== At3g60960 Pentatricopeptide repeat-containing protein At3g60960, mitochondrial, Arabidopsis thaliana ==

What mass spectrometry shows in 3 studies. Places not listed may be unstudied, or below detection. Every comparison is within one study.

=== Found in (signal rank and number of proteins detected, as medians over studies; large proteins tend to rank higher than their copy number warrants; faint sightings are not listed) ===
* cultured cells; rank 2200 of 3500 (1 study)

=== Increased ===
* ciaf1-1 mutant vs wild type Col-0 [leaves of mature rosette of Arabidopsis thaliana]: 1.4-fold (n=2)

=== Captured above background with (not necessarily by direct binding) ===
* mtIF3-HA pull-down vs wild-type control pull-down [anti-HA pull-downs from mitochondria purified from Arabidopsis thaliana]: 8.1-fold (n=2)